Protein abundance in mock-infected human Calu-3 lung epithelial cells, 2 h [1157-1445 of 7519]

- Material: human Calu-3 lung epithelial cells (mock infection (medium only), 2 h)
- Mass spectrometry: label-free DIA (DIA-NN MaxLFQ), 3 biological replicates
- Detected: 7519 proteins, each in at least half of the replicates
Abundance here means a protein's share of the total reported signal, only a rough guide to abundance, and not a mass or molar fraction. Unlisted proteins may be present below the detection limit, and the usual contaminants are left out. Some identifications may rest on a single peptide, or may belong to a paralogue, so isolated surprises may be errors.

| rank | gene | description | abundance (ppm) | seen in |
| --- | --- | --- | --- | --- |
| 1157 | SDF4 | 45 kDa calcium-binding protein | 140 | 3/3 |
| 1158 | SPR | Sepiapterin reductase | 140 | 3/3 |
| 1159 | SARS1 | Serine--tRNA ligase, cytoplasmic | 140 | 3/3 |
| 1160 | MCM4 | DNA replication licensing factor MCM4 | 140 | 3/3 |
| 1161 | TWF2 | Twinfilin-2 | 140 | 3/3 |
| 1162 | LAMB3 | Laminin subunit beta-3 | 140 | 3/3 |
| 1163 | NDUFS1 | NADH-ubiquinone oxidoreductase 75 kDa subunit, mitochondrial | 140 | 3/3 |
| 1164 | RECQL | ATP-dependent DNA helicase Q1 | 140 | 3/3 |
| 1165 | DLAT | Dihydrolipoyllysine-residue acetyltransferase component of pyruvate dehydrogenase complex, mitochondrial | 140 | 3/3 |
| 1166 | TRA2A | Transformer-2 protein homolog alpha | 140 | 3/3 |
| 1167 | LUC7L2 | Putative RNA-binding protein Luc7-like 2 | 140 | 3/3 |
| 1168 | UCHL5 | Ubiquitin carboxyl-terminal hydrolase isozyme L5 | 140 | 3/3 |
| 1169 | PON2 | Serum paraoxonase/arylesterase 2 | 140 | 3/3 |
| 1170 | SEC31A | Protein transport protein Sec31A | 140 | 3/3 |
| 1171 | DDT | D-dopachrome decarboxylase | 140 | 3/3 |
| 1172 | USP7 | Ubiquitin carboxyl-terminal hydrolase 7 | 140 | 3/3 |
| 1173 | PBDC1 | Protein PBDC1 | 140 | 3/3 |
| 1174 | SF3B4 | Splicing factor 3B subunit 4 | 140 | 3/3 |
| 1175 | TPP1 | Tripeptidyl-peptidase 1 | 140 | 3/3 |
| 1176 | PYCR1 | Pyrroline-5-carboxylate reductase 1, mitochondrial | 140 | 3/3 |
| 1177 | GNAI3 | Guanine nucleotide-binding protein G(i) subunit alpha-3 | 140 | 3/3 |
| 1178 | PUF60 | Poly(U)-binding-splicing factor PUF60 | 140 | 3/3 |
| 1179 | PPP1CA | Serine/threonine-protein phosphatase PP1-alpha catalytic subunit | 140 | 3/3 |
| 1180 | NUP98 | Nuclear pore complex protein Nup98-Nup96 | 140 | 3/3 |
| 1181 | ABHD11 | sn-1-specific diacylglycerol lipase ABHD11 | 140 | 3/3 |
| 1182 | UQCRFS1 | Cytochrome b-c1 complex subunit Rieske, mitochondrial | 140 | 3/3 |
| 1183 | STKLD1 | Serine/threonine kinase-like domain-containing protein STKLD1 | 140 | 3/3 |
| 1184 | DPP3 | Dipeptidyl peptidase 3 | 140 | 3/3 |
| 1185 | CYBA | Cytochrome b-245 light chain | 140 | 3/3 |
| 1186 | CNN2 | Calponin-2 | 140 | 3/3 |
| 1187 | OAS3 | 2'-5'-oligoadenylate synthase 3 | 140 | 3/3 |
| 1188 | FLII | Protein flightless-1 homolog | 140 | 3/3 |
| 1189 | AK4 | Adenylate kinase 4, mitochondrial | 140 | 3/3 |
| 1190 | SDHB | Succinate dehydrogenase [ubiquinone] iron-sulfur subunit, mitochondrial | 140 | 3/3 |
| 1191 | SGTA | Small glutamine-rich tetratricopeptide repeat-containing protein alpha | 140 | 3/3 |
| 1192 | MCCC1 | Methylcrotonoyl-CoA carboxylase subunit alpha, mitochondrial | 140 | 3/3 |
| 1193 | RP1L1 | Retinitis pigmentosa 1-like 1 protein | 140 | 3/3 |
| 1194 | TUBAL3 | Tubulin alpha chain-like 3 | 140 | 3/3 |
| 1195 | SDF2L1 | Stromal cell-derived factor 2-like protein 1 | 140 | 3/3 |
| 1196 | SCCPDH | Saccharopine dehydrogenase-like oxidoreductase | 140 | 3/3 |
| 1197 | DECR1 | 2,4-dienoyl-CoA reductase [(3E)-enoyl-CoA-producing], mitochondrial | 140 | 3/3 |
| 1198 | DAZAP1 | DAZ-associated protein 1 | 140 | 3/3 |
| 1199 | UBE2Z | Ubiquitin-conjugating enzyme E2 Z | 140 | 3/3 |
| 1200 | LACTB2 | Endoribonuclease LACTB2 | 140 | 3/3 |
| 1201 | CYB5A | Cytochrome b5 | 140 | 3/3 |
| 1202 | GDA | Guanine deaminase | 140 | 3/3 |
| 1203 | DCUN1D1 | DCN1-like protein 1 | 140 | 3/3 |
| 1204 | SEC22B | Vesicle-trafficking protein SEC22b | 140 | 3/3 |
| 1205 | G3BP2 | Ras GTPase-activating protein-binding protein 2 | 140 | 3/3 |
| 1206 | RAB28 | Ras-related protein Rab-28 | 140 | 2/3 |
| 1207 | DDX46 | Probable ATP-dependent RNA helicase DDX46 | 140 | 3/3 |
| 1208 | OSBP | Oxysterol-binding protein 1 | 140 | 3/3 |
| 1209 | GET3 | ATPase GET3 | 140 | 3/3 |
| 1210 | PDXK | Pyridoxal kinase | 140 | 3/3 |
| 1211 | RRBP1 | Ribosome-binding protein 1 | 140 | 3/3 |
| 1212 | SLFN5 | Schlafen family member 5 | 140 | 3/3 |
| 1213 | NPC2 | NPC intracellular cholesterol transporter 2 | 140 | 3/3 |
| 1214 | AP2A2 | AP-2 complex subunit alpha-2 | 140 | 3/3 |
| 1215 | HUWE1 | E3 ubiquitin-protein ligase HUWE1 | 140 | 3/3 |
| 1216 | POFUT1 | GDP-fucose protein O-fucosyltransferase 1 | 140 | 3/3 |
| 1217 | YKT6 | Synaptobrevin homolog YKT6 | 140 | 3/3 |
| 1218 | SH3KBP1 | SH3 domain-containing kinase-binding protein 1 | 140 | 3/3 |
| 1219 | GLB1 | Beta-galactosidase | 140 | 3/3 |
| 1220 | SF3A2 | Splicing factor 3A subunit 2 | 130 | 3/3 |
| 1221 | CACNG6 | Voltage-dependent calcium channel gamma-6 subunit | 130 | 3/3 |
| 1222 | ABCD3 | ATP-binding cassette sub-family D member 3 | 130 | 3/3 |
| 1223 | ARHGAP18 | Rho GTPase-activating protein 18 | 130 | 3/3 |
| 1224 | CAB39 | Calcium-binding protein 39 | 130 | 3/3 |
| 1225 | AP2A1 | AP-2 complex subunit alpha-1 | 130 | 3/3 |
| 1226 | RAB18 | Ras-related protein Rab-18 | 130 | 3/3 |
| 1227 | WRNIP1 | ATPase WRNIP1 | 130 | 3/3 |
| 1228 | CIAPIN1 | Anamorsin | 130 | 3/3 |
| 1229 | HEXA | Beta-hexosaminidase subunit alpha | 130 | 3/3 |
| 1230 | NUP93 | Nuclear pore complex protein Nup93 | 130 | 3/3 |
| 1231 | SNX12 | Sorting nexin-12 | 130 | 3/3 |
| 1232 | SGPL1 | Sphingosine-1-phosphate lyase 1 | 130 | 3/3 |
| 1233 | RPRD1B | Regulation of nuclear pre-mRNA domain-containing protein 1B | 130 | 3/3 |
| 1234 | DR1 | Protein Dr1 | 130 | 3/3 |
| 1235 | GGCT | Gamma-glutamylcyclotransferase | 130 | 3/3 |
| 1236 | BLVRA | Biliverdin reductase A | 130 | 3/3 |
| 1237 | MT-ATP6 | ATP synthase F(0) complex subunit a | 130 | 3/3 |
| 1238 | RSU1 | Ras suppressor protein 1 | 130 | 3/3 |
| 1239 | PLOD3 | Multifunctional procollagen lysine hydroxylase and glycosyltransferase LH3 | 130 | 3/3 |
| 1240 | PSPH | Phosphoserine phosphatase | 130 | 3/3 |
| 1241 | KIF5B | Kinesin-1 heavy chain | 130 | 3/3 |
| 1242 | SYNE2 | Nesprin-2 | 130 | 3/3 |
| 1243 | DNPH1 | 5-hydroxymethyl-dUMP N-hydrolase | 130 | 3/3 |
| 1244 | CPD | Carboxypeptidase D | 130 | 3/3 |
| 1245 | CSNK2B | Casein kinase II subunit beta | 130 | 3/3 |
| 1246 | SNX2 | Sorting nexin-2 | 130 | 3/3 |
| 1247 | TSG101 | Tumor susceptibility gene 101 protein | 130 | 3/3 |
| 1248 | AFG3L2 | Mitochondrial inner membrane m-AAA protease component AFG3L2 | 130 | 3/3 |
| 1249 | FLOT1 | Flotillin-1 | 130 | 3/3 |
| 1250 | PCMT1 | Protein-L-isoaspartate(D-aspartate) O-methyltransferase | 130 | 3/3 |
| 1251 | AP1M2 | AP-1 complex subunit mu-2 | 130 | 3/3 |
| 1252 | TBC1D8B | TBC1 domain family member 8B | 130 | 3/3 |
| 1253 | QSOX1 | Sulfhydryl oxidase 1 | 130 | 3/3 |
| 1254 | LGALS1 | Galectin-1 | 130 | 3/3 |
| 1255 | PRXL2A | Peroxiredoxin-like 2A | 130 | 3/3 |
| 1256 | RAB1A | Ras-related protein Rab-1A | 130 | 3/3 |
| 1257 | EDF1 | Endothelial differentiation-related factor 1 | 130 | 3/3 |
| 1258 | SCD | Stearoyl-CoA desaturase | 130 | 3/3 |
| 1259 | MCM6 | DNA replication licensing factor MCM6 | 130 | 3/3 |
| 1260 | ENOPH1 | Enolase-phosphatase E1 | 130 | 3/3 |
| 1261 | ME1 | NADP-dependent malic enzyme | 130 | 3/3 |
| 1262 | RTRAF | RNA transcription, translation and transport factor protein | 130 | 3/3 |
| 1263 | LYPLA1 | Acyl-protein thioesterase 1 | 130 | 3/3 |
| 1264 | ERAP1 | Endoplasmic reticulum aminopeptidase 1 | 130 | 3/3 |
| 1265 | RPL36AL | Ribosomal protein eL42-like | 130 | 2/3 |
| 1266 | USP10 | Ubiquitin carboxyl-terminal hydrolase 10 | 130 | 3/3 |
| 1267 | PES1 | Pescadillo homolog | 130 | 3/3 |
| 1268 | UMPS | Uridine 5'-monophosphate synthase | 130 | 3/3 |
| 1269 | HSPBP1 | Hsp70-binding protein 1 | 130 | 3/3 |
| 1270 | DYNC1I2 | Cytoplasmic dynein 1 intermediate chain 2 | 130 | 3/3 |
| 1271 | NDUFB10 | NADH dehydrogenase [ubiquinone] 1 beta subcomplex subunit 10 | 130 | 3/3 |
| 1272 | PCDHGA4 | Protocadherin gamma-A4 | 130 | 3/3 |
| 1273 | BOP1 | Ribosome biogenesis protein BOP1 | 130 | 3/3 |
| 1274 | ATP6V1A | V-type proton ATPase catalytic subunit A | 130 | 3/3 |
| 1275 | VBP1 | Prefoldin subunit 3 | 130 | 3/3 |
| 1276 | RHOA | Transforming protein RhoA | 130 | 3/3 |
| 1277 | ITGB4 | Integrin beta-4 | 130 | 3/3 |
| 1278 | UBLCP1 | Ubiquitin-like domain-containing CTD phosphatase 1 | 130 | 3/3 |
| 1279 | RALA | Ras-related protein Ral-A | 130 | 3/3 |
| 1280 | SUGT1 | Protein SGT1 homolog | 130 | 3/3 |
| 1281 | TOMM70 | Mitochondrial import receptor subunit TOM70 | 130 | 3/3 |
| 1282 | ALG1 | Chitobiosyldiphosphodolichol beta-mannosyltransferase | 120 | 3/3 |
| 1283 | SNRNP200 | U5 small nuclear ribonucleoprotein 200 kDa helicase | 120 | 3/3 |
| 1284 | XPNPEP1 | Xaa-Pro aminopeptidase 1 | 120 | 3/3 |
| 1285 | CYFIP1 | Cytoplasmic FMR1-interacting protein 1 | 120 | 3/3 |
| 1286 | MRPL21 | Large ribosomal subunit protein bL21m | 120 | 3/3 |
| 1287 | DNPEP | Aspartyl aminopeptidase | 120 | 3/3 |
| 1288 | SRRT | Serrate RNA effector molecule homolog | 120 | 3/3 |
| 1289 | EFHD2 | EF-hand domain-containing protein D2 | 120 | 3/3 |
| 1290 | NNT | NAD(P) transhydrogenase, mitochondrial | 120 | 3/3 |
| 1291 | WIPF2 | WAS/WASL-interacting protein family member 2 | 120 | 3/3 |
| 1292 | SEC61B | Protein transport protein Sec61 subunit beta | 120 | 3/3 |
| 1293 | SEC23A | Protein transport protein Sec23A | 120 | 3/3 |
| 1294 | MRPL11 | Large ribosomal subunit protein uL11m | 120 | 3/3 |
| 1295 | RCN2 | Reticulocalbin-2 | 120 | 3/3 |
| 1296 | ITPR3 | Inositol 1,4,5-trisphosphate-gated calcium channel ITPR3 | 120 | 3/3 |
| 1297 | BAX | Apoptosis regulator BAX | 120 | 3/3 |
| 1298 | AGPS | Alkyldihydroxyacetonephosphate synthase, peroxisomal | 120 | 3/3 |
| 1299 | ITGA2 | Integrin alpha-2 | 120 | 3/3 |
| 1300 | ACOT9 | Acyl-coenzyme A thioesterase 9, mitochondrial | 120 | 3/3 |
| 1301 | PPME1 | Protein phosphatase methylesterase 1 | 120 | 3/3 |
| 1302 | PTPN1 | Tyrosine-protein phosphatase non-receptor type 1 | 120 | 3/3 |
| 1303 | PSMD9 | 26S proteasome non-ATPase regulatory subunit 9 | 120 | 3/3 |
| 1304 | RRS1 | Ribosome biogenesis regulatory protein homolog | 120 | 3/3 |
| 1305 | NCK1 | SH2/SH3 adapter protein NCK1 | 120 | 3/3 |
| 1306 | LEMD2 | LEM domain-containing protein 2 | 120 | 3/3 |
| 1307 | EPS8 | Epidermal growth factor receptor kinase substrate 8 | 120 | 3/3 |
| 1308 | PCNP | PEST proteolytic signal-containing nuclear protein | 120 | 3/3 |
| 1309 | PPID | Peptidyl-prolyl cis-trans isomerase D | 120 | 3/3 |
| 1310 | ARFIP1 | Arfaptin-1 | 120 | 3/3 |
| 1311 | TPD52 | Tumor protein D52 | 120 | 3/3 |
| 1312 | CARMIL1 | F-actin-uncapping protein LRRC16A | 120 | 3/3 |
| 1313 | XPOT | Exportin-T | 120 | 3/3 |
| 1314 | MVB12A | Multivesicular body subunit 12A | 120 | 3/3 |
| 1315 | DUT | Deoxyuridine 5'-triphosphate nucleotidohydrolase, mitochondrial | 120 | 3/3 |
| 1316 | DYNC1LI2 | Cytoplasmic dynein 1 light intermediate chain 2 | 120 | 3/3 |
| 1317 | EIF3J | Eukaryotic translation initiation factor 3 subunit J | 120 | 3/3 |
| 1318 | BLMH | Bleomycin hydrolase | 120 | 3/3 |
| 1319 | SRP68 | Signal recognition particle subunit SRP68 | 120 | 3/3 |
| 1320 | CPT1A | Carnitine O-palmitoyltransferase 1, liver isoform | 120 | 3/3 |
| 1321 | NDUFS2 | NADH dehydrogenase [ubiquinone] iron-sulfur protein 2, mitochondrial | 120 | 3/3 |
| 1322 | UFM1 | Ubiquitin-fold modifier 1 | 120 | 3/3 |
| 1323 | LSM1 | U6 snRNA-associated Sm-like protein LSm1 | 120 | 3/3 |
| 1324 | GULP1 | PTB domain-containing engulfment adapter protein 1 | 120 | 3/3 |
| 1325 | PABPC4 | Polyadenylate-binding protein 4 | 120 | 3/3 |
| 1326 | HLA-DRB1 | HLA class II histocompatibility antigen, DRB1 beta chain | 120 | 3/3 |
| 1327 | CBX5 | Chromobox protein homolog 5 | 120 | 3/3 |
| 1328 | AFDN | Afadin | 120 | 3/3 |
| 1329 | HIP1R | Huntingtin-interacting protein 1-related protein | 120 | 3/3 |
| 1330 | UFD1 | Ubiquitin recognition factor in ER-associated degradation protein 1 | 120 | 3/3 |
| 1331 | ELOC | Elongin-C | 120 | 3/3 |
| 1332 | SRSF11 | Serine/arginine-rich splicing factor 11 | 120 | 3/3 |
| 1333 | STRAP | Serine-threonine kinase receptor-associated protein | 120 | 3/3 |
| 1334 | PLD3 | 5'-3' exonuclease PLD3 | 120 | 3/3 |
| 1335 | OGDH | 2-oxoglutarate dehydrogenase complex component E1 | 120 | 3/3 |
| 1336 | PGM2 | Phosphopentomutase | 120 | 3/3 |
| 1337 | POLR2E | DNA-directed RNA polymerases I, II, and III subunit RPABC1 | 120 | 3/3 |
| 1338 | TIPRL | TIP41-like protein | 120 | 3/3 |
| 1339 | HCFC1 | Host cell factor 1 | 120 | 3/3 |
| 1340 | EPHX1 | Epoxide hydrolase 1 | 120 | 3/3 |
| 1341 | SPTLC1 | Serine palmitoyltransferase 1 | 120 | 3/3 |
| 1342 | CHORDC1 | Cysteine and histidine-rich domain-containing protein 1 | 120 | 3/3 |
| 1343 | MRRF | Ribosome-recycling factor, mitochondrial | 120 | 3/3 |
| 1344 | SUCLA2 | Succinate--CoA ligase [ADP-forming] subunit beta, mitochondrial | 120 | 3/3 |
| 1345 | GTF2I | General transcription factor II-I | 120 | 3/3 |
| 1346 | FABP5 | Fatty acid-binding protein 5 | 120 | 3/3 |
| 1347 | RNH1 | Ribonuclease inhibitor | 120 | 3/3 |
| 1348 | UQCRQ | Cytochrome b-c1 complex subunit 8 | 120 | 3/3 |
| 1349 | RBM12 | RNA-binding protein 12 | 120 | 3/3 |
| 1350 | TCEA1 | Transcription elongation factor A protein 1 | 120 | 3/3 |
| 1351 | CA2 | Carbonic anhydrase 2 | 120 | 3/3 |
| 1352 | GSDMD | Gasdermin-D | 120 | 3/3 |
| 1353 | SRM | Spermidine synthase | 120 | 3/3 |
| 1354 | EIF2S3 | Eukaryotic translation initiation factor 2 subunit 3 | 120 | 3/3 |
| 1355 | ATP6V1E1 | V-type proton ATPase subunit E 1 | 120 | 3/3 |
| 1356 | RAB35 | Ras-related protein Rab-35 | 120 | 3/3 |
| 1357 | KTN1 | Kinectin | 110 | 3/3 |
| 1358 | BRIX1 | Ribosome biogenesis protein BRX1 homolog | 110 | 3/3 |
| 1359 | METAP1 | Methionine aminopeptidase 1 | 110 | 3/3 |
| 1360 | HDAC2 | Histone deacetylase 2 | 110 | 3/3 |
| 1361 | MRPL15 | Large ribosomal subunit protein uL15m | 110 | 3/3 |
| 1362 | PSPC1 | Paraspeckle component 1 | 110 | 3/3 |
| 1363 | IFI35 | Interferon-induced 35 kDa protein | 110 | 3/3 |
| 1364 | CRELD2 | Protein disulfide isomerase CRELD2 | 110 | 3/3 |
| 1365 | ACTR1A | Alpha-centractin | 110 | 3/3 |
| 1366 | EIF3M | Eukaryotic translation initiation factor 3 subunit M | 110 | 3/3 |
| 1367 | RAD23A | UV excision repair protein RAD23 homolog A | 110 | 3/3 |
| 1368 | ATL3 | Atlastin-3 | 110 | 3/3 |
| 1369 | GTPBP4 | GTP-binding protein 4 | 110 | 3/3 |
| 1370 | PIP4K2C | Phosphatidylinositol 5-phosphate 4-kinase type-2 gamma | 110 | 3/3 |
| 1371 | VIRMA | Protein virilizer homolog | 110 | 3/3 |
| 1372 | SF3A3 | Splicing factor 3A subunit 3 | 110 | 3/3 |
| 1373 | GNS | N-acetylglucosamine-6-sulfatase | 110 | 3/3 |
| 1374 | P4HA2 | Prolyl 4-hydroxylase subunit alpha-2 | 110 | 3/3 |
| 1375 | ERAP2 | Endoplasmic reticulum aminopeptidase 2 | 110 | 3/3 |
| 1376 | PAK1 | Serine/threonine-protein kinase PAK 1 | 110 | 3/3 |
| 1377 | MRPL40 | Large ribosomal subunit protein mL40 | 110 | 3/3 |
| 1378 | CYC1 | Cytochrome c1, heme protein, mitochondrial | 110 | 3/3 |
| 1379 | PPCS | Phosphopantothenate--cysteine ligase | 110 | 3/3 |
| 1380 | LRRC47 | Leucine-rich repeat-containing protein 47 | 110 | 3/3 |
| 1381 | CCNK | Cyclin-K | 110 | 3/3 |
| 1382 | UFC1 | Ubiquitin-fold modifier-conjugating enzyme 1 | 110 | 3/3 |
| 1383 | AGRN | Agrin | 110 | 3/3 |
| 1384 | MSH2 | DNA mismatch repair protein Msh2 | 110 | 3/3 |
| 1385 | HDHD5 | Haloacid dehalogenase-like hydrolase domain-containing 5 | 110 | 3/3 |
| 1386 | CSTF2 | Cleavage stimulation factor subunit 2 | 110 | 3/3 |
| 1387 | CISD2 | CDGSH iron-sulfur domain-containing protein 2 | 110 | 3/3 |
| 1388 | BDH1 | D-beta-hydroxybutyrate dehydrogenase, mitochondrial | 110 | 3/3 |
| 1389 | ZC3H15 | Zinc finger CCCH domain-containing protein 15 | 110 | 3/3 |
| 1390 | PSMF1 | Proteasome inhibitor PI31 subunit | 110 | 3/3 |
| 1391 | OCIAD1 | OCIA domain-containing protein 1 | 110 | 3/3 |
| 1392 | COASY | Bifunctional coenzyme A synthase | 110 | 3/3 |
| 1393 | SEC62 | Translocation protein SEC62 | 110 | 3/3 |
| 1394 | LYPLAL1 | Lysophospholipase-like protein 1 | 110 | 3/3 |
| 1395 | PRPF6 | Pre-mRNA-processing factor 6 | 110 | 3/3 |
| 1396 | YIF1A | Protein YIF1A | 110 | 3/3 |
| 1397 | DNAJC7 | DnaJ homolog subfamily C member 7 | 110 | 3/3 |
| 1398 | PCYOX1 | Prenylcysteine oxidase 1 | 110 | 3/3 |
| 1399 | USP9X | Ubiquitin carboxyl-terminal hydrolase 9X | 110 | 3/3 |
| 1400 | HK1 | Hexokinase-1 | 110 | 3/3 |
| 1401 | DNM1L | Dynamin-1-like protein | 110 | 3/3 |
| 1402 | EPCAM | Epithelial cell adhesion molecule | 110 | 3/3 |
| 1403 | CPSF7 | Cleavage and polyadenylation specificity factor subunit 7 | 110 | 3/3 |
| 1404 | DDX18 | ATP-dependent RNA helicase DDX18 | 110 | 3/3 |
| 1405 | U2SURP | U2 snRNP-associated SURP motif-containing protein | 110 | 3/3 |
| 1406 | MRPL19 | Large ribosomal subunit protein bL19m | 110 | 3/3 |
| 1407 | HLA-C | HLA class I histocompatibility antigen, C alpha chain | 110 | 3/3 |
| 1408 | TOP2B | DNA topoisomerase 2-beta | 110 | 3/3 |
| 1409 | CALB2 | Calretinin | 110 | 3/3 |
| 1410 | CD59 | CD59 glycoprotein | 110 | 3/3 |
| 1411 | DCTN2 | Dynactin subunit 2 | 110 | 3/3 |
| 1412 | HMGA2 | High mobility group protein HMGI-C | 110 | 3/3 |
| 1413 | SLC25A10 | Mitochondrial dicarboxylate carrier | 110 | 3/3 |
| 1414 | CARHSP1 | Calcium-regulated heat-stable protein 1 | 110 | 3/3 |
| 1415 | IST1 | IST1 homolog | 110 | 3/3 |
| 1416 | UBTF | Nucleolar transcription factor 1 | 110 | 3/3 |
| 1417 | DHX36 | ATP-dependent DNA/RNA helicase DHX36 | 110 | 3/3 |
| 1418 | SNRNP40 | U5 small nuclear ribonucleoprotein 40 kDa protein | 110 | 3/3 |
| 1419 | PLP2 | Proteolipid protein 2 | 110 | 3/3 |
| 1420 | CLPTM1 | Putative lipid scramblase CLPTM1 | 110 | 3/3 |
| 1421 | YY1 | Transcriptional repressor protein YY1 | 110 | 3/3 |
| 1422 | HNRNPUL2 | Heterogeneous nuclear ribonucleoprotein U-like protein 2 | 110 | 3/3 |
| 1423 | PFKFB3 | 6-phosphofructo-2-kinase/fructose-2,6-bisphosphatase 3 | 110 | 3/3 |
| 1424 | NDUFS8 | NADH dehydrogenase [ubiquinone] iron-sulfur protein 8, mitochondrial | 110 | 3/3 |
| 1425 | ZNRD2 | Protein ZNRD2 | 110 | 3/3 |
| 1426 | STK39 | STE20/SPS1-related proline-alanine-rich protein kinase | 110 | 3/3 |
| 1427 | GET4 | Golgi to ER traffic protein 4 homolog | 110 | 3/3 |
| 1428 | SEPHS1 | Selenide, water dikinase 1 | 110 | 3/3 |
| 1429 | SON | Protein SON | 110 | 3/3 |
| 1430 | ERG28 | Ergosterol biosynthetic protein 28 homolog | 110 | 3/3 |
| 1431 | UBA5 | Ubiquitin-like modifier-activating enzyme 5 | 110 | 3/3 |
| 1432 | PDLIM5 | PDZ and LIM domain protein 5 | 110 | 3/3 |
| 1433 | TJP2 | Tight junction protein 2 | 110 | 3/3 |
| 1434 | SRP54 | Signal recognition particle subunit SRP54 | 110 | 3/3 |
| 1435 | LNPEP | Leucyl-cystinyl aminopeptidase | 110 | 3/3 |
| 1436 | FAM162A | Protein FAM162A | 110 | 3/3 |
| 1437 | CTH | Cystathionine gamma-lyase | 110 | 3/3 |
| 1438 | ACAA1 | 3-ketoacyl-CoA thiolase, peroxisomal | 110 | 3/3 |
| 1439 | ACSL4 | Long-chain-fatty-acid--CoA ligase 4 | 110 | 3/3 |
| 1440 | PPP1R12A | Protein phosphatase 1 regulatory subunit 12A | 110 | 3/3 |
| 1441 | ERLIN1 | Erlin-1 | 110 | 3/3 |
| 1442 | PCK2 | Phosphoenolpyruvate carboxykinase [GTP], mitochondrial | 110 | 3/3 |
| 1443 | SRI | Sorcin | 110 | 3/3 |
| 1444 | SMARCB1 | SWI/SNF-related matrix-associated actin-dependent regulator of chromatin subfamily B member 1 | 100 | 3/3 |
| 1445 | CDC5L | Cell division cycle 5-like protein | 100 | 3/3 |